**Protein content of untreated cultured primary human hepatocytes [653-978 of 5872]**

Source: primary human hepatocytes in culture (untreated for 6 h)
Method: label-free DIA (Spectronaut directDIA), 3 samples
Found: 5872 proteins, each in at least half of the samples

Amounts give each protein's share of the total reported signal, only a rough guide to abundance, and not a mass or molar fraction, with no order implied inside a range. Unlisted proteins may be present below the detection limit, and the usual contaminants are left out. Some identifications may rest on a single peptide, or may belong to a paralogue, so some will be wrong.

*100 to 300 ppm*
AARS1 [P49588]
ABCD3 [P28288]
ABHD10 [Q9NUJ1]
ACAD8 [Q9UKU7]
ACOX1 [Q15067]
ACP1 [P24666]
ACTN2 [P35609]
ACTR2 [P61160]
ACTR3 [P61158]
ADK [P55263]
AHCYL2 [Q96HN2]
AIMP2 [Q13155]
AKR1B10 [O60218]
ALDOC [P09972]
AMT [P48728]
ANP32A [P39687]
ANXA4 [P09525]
AP2M1 [Q96CW1]
ARCN1 [P48444]
ARF4 [P18085]
ARL6IP5 [O75915]
ARPC1A [Q92747]
ARPC3 [O15145]
ASPDH [A6ND91]
ASPH [Q12797]
ATIC [P31939]
ATP5MK [Q96IX5]
AZGP1 [P25311]
B2M [P61769]
BCAP31 [P51572]
BCKDHB [P21953]
BDH2 [Q9BUT1]
BSG [P35613]
BZW1 [Q7L1Q6]
C1QBP [Q07021]
CALD1 [Q05682]
CAND1 [Q86VP6]
CAP1 [Q01518]
CCT4 [P50991]
CCT5 [P48643]
CCT7 [Q99832]
CDC42 [P60953]
CDV3 [Q9UKY7]
CERS2 [Q96G23]
CFB [P00751]
CISD2 [Q8N5K1]
CLIC1 [O00299]
COPG1 [Q9Y678]
CORO1B [Q9BR76]
COX5B [P10606]
CP [P00450]
CPPED1 [Q9BRF8]
CPQ [Q9Y646]
CPT1A [P50416]
CTNNA1 [P35221]
CTTN [Q14247]
CYP2B6 [P20813]
CYP4F3 [Q08477]
CYP51A1 [Q16850]
CYP8B1 [Q9UNU6]
DAO [P14920]
DARS1 [P14868]
DBT [P11182]
DDX3X [O00571]
DHCR24 [Q15392]
DHTKD1 [Q96HY7]
DHX30 [Q7L2E3]
DHX9 [Q08211]
DIABLO [Q9NR28]
DLAT [P10515]
DNAJB11 [Q9UBS4]
DNAJC11 [Q9NVH1]
DNAJC3 [Q13217]
DNPEP [Q9ULA0]
DPM1 [O60762]
DPP7 [Q9UHL4]
DSTN [P60981]
ECHDC1 [Q9NTX5]
EEF1B2 [P24534]
EIF2S1 [P05198]
EIF3B [P55884]
EIF3G [O75821]
EIF4B [P23588]
EIF4H [Q15056]
EIF5 [P55010]
EML4 [Q9HC35]
ENTPD5 [O75356]
ERAP1 [Q9NZ08]
ERMP1 [Q7Z2K6]
ERO1A [Q96HE7]
ETHE1 [O95571]
FBL [P22087]
FDXR [P22570]
FIS1 [Q9Y3D6]
FKBP11 [Q9NYL4]
FKBP1A [P62942]
FKBP3 [Q00688]
FN1 [P02751]
FUCA1 [P04066]
GAA [P10253]
GAMT [Q14353]
GCLM [P48507]
GFUS [Q13630]
GGH [Q92820]
GLO1 [Q04760]
GLOD4 [Q9HC38]
GLYATL1 [Q969I3]
GLYCTK [Q8IVS8]
GMPPB [Q9Y5P6]
GNAI2 [P04899]
GNB2 [P62879]
GPX1 [P07203]
GSS [P48637]
GSTT1 [P30711]
GYS2 [P54840]
H2AC11/H2AC7/H2AC12/… [P0C0S8]
H2AZ1/H2AZ2 [P0C0S5]
HACD3 [Q9P035]
HACL1 [Q9UJ83]
HBA1 [P69905]
HDGF [P51858]
HDLBP [Q00341]
HEBP1 [Q9NRV9]
HEXB [P07686]
HINT2 [Q9BX68]
HMGCS1 [Q01581]
HNMT [P50135]
HNRNPF [P52597]
HNRNPL [P14866]
HPGD [P15428]
HPRT1 [P00492]
HPX [P02790]
HSD17B11 [Q8NBQ5]
HSD17B12 [Q53GQ0]
HSD17B2 [P37059]
HSPA1L [P34931]
IARS2 [Q9NSE4]
ICAM1 [P05362]
IDI1 [Q13907]
ILF3 [Q12906]
IMMT [Q16891]
IMPDH2 [P12268]
IQGAP1 [P46940]
ITGB1 [P05556]
KARS1 [Q15046]
KRT7 [P08729]
KYNU [Q16719]
LACTB2 [Q53H82]
LAMP1 [P11279]
LAMP2 [P13473]
LCP1 [P13796]
LHPP [Q9H008]
LMNB1 [P20700]
LONP1 [P36776]
LRPPRC [P42704]
LTA4H [P09960]
MACROD1 [Q9BQ69]
MACROH2A1 [O75367]
MAT2A [P31153]
MAT2B [Q9NZL9]
MATR3 [P43243]
MCAT [Q8IVS2]
MCEE [Q96PE7]
MGST3 [O14880]
MLYCD [O95822]
MT-ATP6 [P00846]
MT1G [P13640]
MTHFS [P49914]
MYO1B [O43795]
MYO1D [O94832]
NAP1L4 [Q99733]
NAXE [Q8NCW5]
NDRG2 [Q9UN36]
NDUFA10 [O95299]
NDUFA6 [P56556]
NDUFA8 [P51970]
NDUFB2 [O95178]
NDUFB3 [O43676]
NDUFB4 [O95168]
NDUFB9 [Q9Y6M9]
NDUFC2 [O95298]
NDUFS3 [O75489]
NDUFS4 [O43181]
NDUFS5 [O43920]
NDUFS6 [O75380]
NDUFV2 [P19404]
NHERF1 [O14745]
NIPSNAP3A [Q9UFN0]
NIT1 [Q86X76]
NOMO2 [Q5JPE7]
NSF [P46459]
NUDT5 [Q9UKK9]
OCIAD1 [Q9NX40]
OGDH [Q02218]
OSTC [Q9NRP0]
PA2G4 [Q9UQ80]
PAXBP1 [Q9Y5B6]
PCYOX1 [Q9UHG3]
PDCD6IP [Q8WUM4]
PDHA1 [P08559]
PDLIM1 [O00151]
PDLIM5 [Q96HC4]
PGAM5 [Q96HS1]
PGK2 [P07205]
PGLS [O95336]
PHYHIP [Q92561]
PLCH1 [Q4KWH8]
PLPBP [O94903]
PMPCB [O75439]
PNP [P00491]
PNPO [Q9NVS9]
PPP1CB [P62140]
PPP2CB [P62714]
PRKAA1 [Q13131]
PRKAR2A [P13861]
PRXL2A [Q9BRX8]
PSMA2 [P25787]
PSMA3 [P25788]
PSMA5 [P28066]
PSMB4 [P28070]
PSMB7 [Q99436]
PSMC1 [P62191]
PSMC2 [P35998]
PSMC3 [P17980]
PSMC5 [P62195]
PSMD2 [Q13200]
PSME2 [Q9UL46]
PTBP1 [P26599]
RAB11B [Q15907]
RAB14 [P61106]
RAB18 [Q9NP72]
RAB2A [P61019]
RAB6A [P20340]
RAPH1 [Q70E73]
RBP5 [P82980]
REEP5 [Q00765]
RER1 [O15258]
RNH1 [P13489]
RNPEP [Q9H4A4]
RPL10 [P27635]
RPL18A [Q02543]
RPL19 [P84098]
RPL21 [P46778]
RPL24 [P83731]
RPL28 [P46779]
RPL29 [P47914]
RPL30 [P62888]
RPL35 [P42766]
RPLP1 [P05386]
RPS15 [P62841]
RPS17 [P08708]
RPS23 [P62266]
RPS26 [P62854]
RTN4 [Q9NQC3]
SAA1 [P0DJI8]
SAR1B [Q9Y6B6]
SCLY [Q96I15]
SCO1 [O75880]
SDF2L1 [Q9HCN8]
SEC11A [P67812]
SEC22B [O75396]
SEC23A [Q15436]
SEC61A1 [P61619]
SEC61B [P60468]
SEC61G [P60059]
SEPHS2 [Q99611]
SERPINB1 [P30740]
SFPQ [P23246]
SFXN2 [Q96NB2]
SLC25A10 [Q9UBX3]
SLC25A18 [Q9H1K4]
SLC2A2 [P11168]
SNRPD2 [P62316]
SNRPD3 [P62318]
SPCS3 [P61009]
SPTAN1 [Q13813]
SPTBN1 [Q01082]
SQSTM1 [Q13501]
SRPRB [Q9Y5M8]
SRSF1 [Q07955]
SRSF6 [Q13247]
SRSF7 [Q16629]
SSBP1 [Q04837]
SSR3 [Q9UNL2]
STARD10 [Q9Y365]
STOML2 [Q9UJZ1]
SUB1 [P53999]
SUCLA2 [Q9P2R7]
SUOX [P51687]
SYPL1 [Q16563]
TARS1 [P26639]
TCP1 [P17987]
TECR [Q9NZ01]
TFAM [Q00059]
TFG [Q92734]
THEM6 [Q8WUY1]
TIMM13 [Q9Y5L4]
TMCO1 [Q9UM00]
TMED2 [Q15363]
TMED7 [Q9Y3B3]
TMPO [P42167]
TOMM70 [O94826]
TPP2 [P29144]
TRIP12 [Q14669]
TRIQK [Q629K1]
TUBA4A [P68366]
TUBA4B [Q9H853]
TXNDC17 [Q9BRA2]
TXNRD2 [Q9NNW7]
UBE2N [P61088]
UBE2V1 [Q13404]
UCHL5 [Q9Y5K5]
UQCRB [P14927]
UROC1 [Q96N76]
USO1 [O60763]
USP5 [P45974]
VAPA [Q9P0L0]
VAT1 [Q99536]
VDAC3 [Q9Y277]
VIM [P08670]
VNN1 [O95497]
VTA1 [Q9NP79]
VWA8 [A3KMH1]
XRCC6 [P12956]
YBX1 [P67809]
YWHAZ [P63104]